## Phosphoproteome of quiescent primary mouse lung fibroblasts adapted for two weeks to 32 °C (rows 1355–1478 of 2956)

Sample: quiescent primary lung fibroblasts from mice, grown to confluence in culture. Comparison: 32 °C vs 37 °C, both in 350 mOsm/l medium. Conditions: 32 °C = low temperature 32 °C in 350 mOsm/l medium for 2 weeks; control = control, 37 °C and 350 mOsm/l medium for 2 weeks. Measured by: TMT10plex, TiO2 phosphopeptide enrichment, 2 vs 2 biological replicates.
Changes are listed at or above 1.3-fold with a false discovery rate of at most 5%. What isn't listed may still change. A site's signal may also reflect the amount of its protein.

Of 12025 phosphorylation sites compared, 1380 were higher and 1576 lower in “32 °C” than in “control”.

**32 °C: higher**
Foxo1 S284, Forkhead box protein O1 [Q9R1E0]; 1.6×, 2/2 agree
Garem1 S609, GRB2-associated and regulator of MAPK protein [Q3UFT3]; 1.6×, 2/2 agree
Dopey1 S1140, Protein dopey-1 [A0A087WQ48]; 1.6×, 2/2 agree
Tmem94 S225, Transmembrane protein 94 [Q7TSH8]; 1.6×, 2/2 agree
Map3k20 S638, Mitogen-activated protein kinase kinase kinase 20 [Q9ESL4]; 1.6×, 2/2 agree
Kif3b S681, Kinesin-like protein [Q61771]; 1.6×, 2/2 agree
Cux1 S37, Homeobox protein cut-like [H3BLS0]; 1.6×, 2/2 agree
Pdcd4 S94, Programmed cell death protein 4 [Q61823]; 1.6×, 2/2 agree
Fas S220, Tumor necrosis factor receptor superfamily member 6 [P25446]; 1.6×, 2/2 agree
Rapgef1 S360, CRK SH3-binding GNRP [Q91ZZ2]; 1.5×, 2/2 agree
Hps4 S478, Hermansky-Pudlak syndrome 4 protein homolog [Q99KG7]; 1.5×, 2/2 agree
Bicc1 S635, Protein bicaudal C homolog 1 [Q99MQ1]; 1.5×, 2/2 agree
Cep68 S419, Centrosomal protein of 68 kDa [Q8C0D9]; 1.5×, 2/2 agree
Ahnak2 S781 [F7DBB3]; 1.5×, 2/2 agree
Plcl1 T94, Inactive phospholipase C-like protein 1 [Q3USB7]; 1.5×, 2/2 agree
Mtss2 S575, Protein MTSS 2 [Q6P9S0]; 1.5×, 2/2 agree
Mef2d S98, Myocyte-specific enhancer factor 2D [Q63943]; 1.5×, 2/2 agree
Myo18a S1938, Unconventional myosin-XVIIIa [Q9JMH9]; 1.5×, 2/2 agree
Atp10a S470, Phospholipid-transporting ATPase [O54827]; 1.5×, 2/2 agree
Evl S244, Ena/VASP-like protein [P70429]; 1.5×, 2/2 agree
Farp1 S403, FERM, ARHGEF and pleckstrin domain-containing protein 1 [F8VPU2]; 1.5×, 2/2 agree
Dennd5a S1085, DENN domain-containing protein 5A [Q6PAL8]; 1.5×, 2/2 agree
Rps6kc1 S778, Ribosomal protein S6 kinase delta-1 [Q8BLK9]; 1.5×, 2/2 agree
Plekha4 S194, Pleckstrin homology domain-containing family A member 4 [Q8VC98]; 1.5×, 2/2 agree
Emb S312, Embigin [P21995]; 1.5×, 2/2 agree
Hectd4 T2503, HECT domain E3 ubiquitin protein ligase 4 [E9Q2E4]; 1.5×, 2/2 agree
Rps6kc1 S422, Ribosomal protein S6 kinase delta-1 [Q8BLK9]; 1.5×, 2/2 agree
Kiaa1671 S302, Uncharacterized protein KIAA1671 [Q8BRV5]; 1.5×, 2/2 agree
mKIAA1017 S417, Hermansky-Pudlak syndrome 5 protein homolog [Q6ZQ01]; 1.5×, 2/2 agree
Map1a T893, Microtubule-associated protein 1A [Q9QYR6]; 1.5×, 2/2 agree
Dnajc1 S472, DnaJ homolog subfamily C member 1 [Q61712]; 1.5×, 2/2 agree
Dhx16 S153, Pre-mRNA-splicing factor ATP-dependent RNA helicase DHX16 [G3X8X0]; 1.5×, 2/2 agree
Cnpy4 S64, Protein canopy homolog 4 [Q8BQ47]; 1.5×, 2/2 agree
Scaf11 S529, SFR19-like C-terminal domain-containing protein [Q9CSS1]; 1.5×, 2/2 agree
Svil S234 and/or S248, Supervillin [Q8K4L3]; 1.5×, 2/2 agree
Tjp1 S912, Tight junction protein 1 [P39447]; 1.5×, 2/2 agree
Ccdc88a S1704, Girdin [Q5SNZ0]; 1.5×, 2/2 agree
Mycbp2 S178, E3 ubiquitin-protein ligase MYCBP2 [Q7TPH6]; 1.5×, 2/2 agree
Plekhg1 S164, Uncharacterized protein [Q3V3C5]; 1.5×, 2/2 agree
Mtdh S454, Protein LYRIC [Q80WJ7]; 1.5×, 2/2 agree
Ddit3 S78, DNA damage-inducible transcript 3 protein [D3YX14]; 1.5×, 2/2 agree
Copb2 S860, Coatomer subunit beta' [O55029]; 1.5×, 2/2 agree
Ivns1abp S338, Influenza virus NS1A-binding protein homolog [Q920Q8]; 1.5×, 2/2 agree
Peak1 Y632, Inactive tyrosine-protein kinase PEAK1 [Q69Z38]; 1.5×, 2/2 agree
Phf3 S1157, PHD finger protein 3 [B2RQG2]; 1.5×, 2/2 agree
Prr15 S39, Proline-rich protein 15 [Q9D1T5]; 1.5×, 2/2 agree
Rgl3 S572, Ral guanine nucleotide dissociation stimulator-like 3 [Q3UYI5]; 1.5×, 2/2 agree
Tmcc2 S435, Transmembrane and coiled-coil domains protein 2 [Q80W04]; 1.5×, 2/2 agree
Map1a T1156, Microtubule-associated protein 1A [Q9QYR6]; 1.5×, 2/2 agree
Lzts2 S301, Leucine zipper putative tumor suppressor 2 [Q91YU6]; 1.5×, 2/2 agree
Evl S257, Ena/VASP-like protein [P70429]; 1.5×, 2/2 agree
Map1s S687, Microtubule-associated protein 1S [Q8C052]; 1.5×, 2/2 agree
Dock7 S900, Dedicator of cytokinesis protein 7 [Q8R1A4]; 1.5×, 2/2 agree
Habp4 S108, Intracellular hyaluronan-binding protein 4 [Q9JKS5]; 1.5×, 2/2 agree
Per1 S687, Period circadian protein homolog 1 [O35973]; 1.5×, 2/2 agree
Arhgap35 S1134, Rho GTPase-activating protein 35 [Q91YM2]; 1.5×, 2/2 agree
Crtc1 S113, CREB-regulated transcription coactivator 1 [Q68ED7]; 1.5×, 2/2 agree
Prr15 S107, Proline-rich protein 15 [Q9D1T5]; 1.5×, 2/2 agree
Parp4 S1683, Protein mono-ADP-ribosyltransferase PARP4 [E9PYK3]; 1.5×, 2/2 agree
Cdk12 S322, Cyclin-dependent kinase 12 [Q14AX6]; 1.5×, 2/2 agree
Taf2 S1090, Transcription initiation factor TFIID subunit 2 [Q8C176]; 1.5×, 2/2 agree
Psen1 S329, Presenilin [P49769]; 1.5×, 2/2 agree

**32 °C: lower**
Ppp1r12a T596, Protein phosphatase 1 regulatory subunit 12A [Q9DBR7]; 1.8×, 2/2 agree
Mvb12a S168, Multivesicular body subunit 12A [Q78HU3]; 1.8×, 2/2 agree
Spp1 S238, Osteopontin [P10923]; 1.8×, 2/2 agree
Jpt1 S88, Jupiter microtubule associated homolog 1 [P97825]; 1.8×, 2/2 agree
Srrm1 S664, Serine/arginine repetitive matrix protein 1 [Q52KI8]; 1.8×, 2/2 agree
Rai14 T297, Ankycorbin [Q9EP71]; 1.8×, 2/2 agree
Dbr1 S520, Lariat debranching enzyme [Q923B1]; 1.8×, 2/2 agree
Tcp11l2 S50 and/or S55, T-complex protein 11-like protein 2 [Q8K1H7]; 1.8×, 2/2 agree
Lmod1 S550, Leiomodin-1 [Q8BVA4]; 1.8×, 2/2 agree
Hid1 S593, Protein HID1 [Q8R1F6]; 1.8×, 2/2 agree
Stard3nl S39, MLN64 N-terminal domain homolog [Q9DCI3]; 1.8×, 2/2 agree
Tbc1d15 S662, TBC1 domain family member 15 [Q9CXF4]; 1.8×, 2/2 agree
Lmna S22, Prelamin-A/C [P48678]; 1.7×, 2/2 agree
Mast4 S2053, Microtubule-associated serine/threonine-protein kinase 4 [Q811L6]; 1.7×, 2/2 agree
Tom1 S462, Target of Myb protein 1 [O88746]; 1.7×, 2/2 agree
Pfkl T304, ATP-dependent 6-phosphofructokinase, liver type [P12382]; 1.7×, 2/2 agree
Lrrc41 S276, Leucine-rich repeat-containing protein 41 [Q8K1C9]; 1.7×, 2/2 agree
Gpi S107 and/or T109, Glucose-6-phosphate isomerase [P06745]; 1.7×, 2/2 agree
Srrm1 S672, Serine/arginine repetitive matrix protein 1 [Q52KI8]; 1.7×, 2/2 agree
Ybx3 S335, Y-box-binding protein 3 [Q9JKB3]; 1.7×, 2/2 agree
Rab3ip S147, Rab-3A-interacting protein [Q68EF0]; 1.7×, 2/2 agree
Eif4g1 S1187, Eukaryotic translation initiation factor 4 gamma 1 [Q6NZJ6]; 1.7×, 2/2 agree
Calr S195, Calreticulin [P14211]; 1.7×, 2/2 agree
Dennd4a S1194, DENN domain containing 4A [E9Q8V6]; 1.7×, 2/2 agree
Cdc42bpb S652, Non-specific serine/threonine protein kinase [Q7TT50]; 1.7×, 2/2 agree
Sae1 S189, SUMO-activating enzyme subunit 1 [Q9R1T2]; 1.7×, 2/2 agree
Atp1a1 S47, Sodium/potassium-transporting ATPase subunit alpha-1 [Q8VDN2]; 1.7×, 2/2 agree
Tsg101 T221, Tumor susceptibility gene 101 protein [Q61187]; 1.7×, 2/2 agree
Speg S2135, Striated muscle-specific serine/threonine-protein kinase [Q62407]; 1.7×, 2/2 agree
Ptpn12 S448, Tyrosine-protein phosphatase non-receptor type 12 [P35831]; 1.7×, 2/2 agree
Yap1 S46, Transcriptional coactivator YAP1 [P46938]; 1.7×, 2/2 agree
Crybg1 S22, Crystallin beta-gamma domain containing 1 [E9PVP1]; 1.7×, 2/2 agree
Hsph1 S558, Heat shock protein 105 kDa [Q61699]; 1.7×, 2/2 agree
Canx S569, Calnexin [P35564]; 1.7×, 2/2 agree
Pdia6 S248, Protein disulfide-isomerase A6 [Q922R8]; 1.7×, 2/2 agree
Ppp1r12c S411, Protein phosphatase 1 regulatory subunit 12C [Q3UMT1]; 1.7×, 2/2 agree
Raph1 S1169, Ras association (RalGDS/AF-6) and pleckstrin homology domains 1 [F2Z3U3]; 1.7×, 2/2 agree
Bbx S476, HMG box transcription factor BBX [Q8VBW5]; 1.7×, 2/2 agree
Tns1 S604, Tensin-1 [E9Q0S6]; 1.7×, 2/2 agree
Hdac7 T176, Histone deacetylase 7 [Q8C2B3]; 1.7×, 2/2 agree
Stbd1 S82, Starch-binding domain-containing protein 1 [Q8C7E7]; 1.7×, 2/2 agree
Cys1 T23, Cystin 1 [Q8R4T1]; 1.7×, 2/2 agree
Phf2 S650, Lysine-specific demethylase PHF2 [Q9WTU0]; 1.7×, 2/2 agree
F11r S288, Junctional adhesion molecule A [O88792]; 1.7×, 2/2 agree
Rpl18a S123, Large ribosomal subunit protein eL20 [P62717]; 1.7×, 2/2 agree
Rpl12 S126, 60S ribosomal protein L12 [P35979]; 1.7×, 2/2 agree
Dennd1b S626, DENN domain-containing protein 1B [Q3U1T9]; 1.7×, 2/2 agree
Fam102b S298, Protein FAM102B [E9Q4R1]; 1.7×, 2/2 agree
Ivl S283, Involucrin [P48997]; 1.7×, 2/2 agree
Slk S543, STE20-like serine/threonine-protein kinase [O54988]; 1.7×, 2/2 agree
Flnb T21, Filamin-B [Q80X90]; 1.7×, 2/2 agree
Dlc1 S298, Rho GTPase-activating protein 7 [Q9R0Z9]; 1.7×, 2/2 agree
Dync1i2 T89, Cytoplasmic dynein 1 intermediate chain 2 [O88487]; 1.7×, 2/2 agree
Snx21 S163, Sorting nexin-21 [Q3UR97]; 1.7×, 2/2 agree
Myh9 S1713, Myosin-9 [Q8VDD5]; 1.7×, 2/2 agree
Trmt1l Y129 and/or S130, tRNA (guanine(27)-N(2))-dimethyltransferase [A2RSY6]; 1.7×, 2/2 agree
Ranbp2 S1792, E3 SUMO-protein ligase RanBP2 [Q9ERU9]; 1.7×, 2/2 agree
Hsp90ab1 S445, Heat shock protein HSP 90-beta [P11499]; 1.7×, 2/2 agree
Slc4a4 S1044, Electrogenic sodium bicarbonate cotransporter 1 [O88343]; 1.7×, 2/2 agree
Cc2d1a S458, Coiled-coil and C2 domain-containing protein 1A [Q8K1A6]; 1.7×, 2/2 agree
Ahnak2 S907 [F7DBB3]; 1.7×, 2/2 agree
Hp1bp3 S249, Heterochromatin protein 1-binding protein 3 [Q3TEA8]; 1.7×, 2/2 agree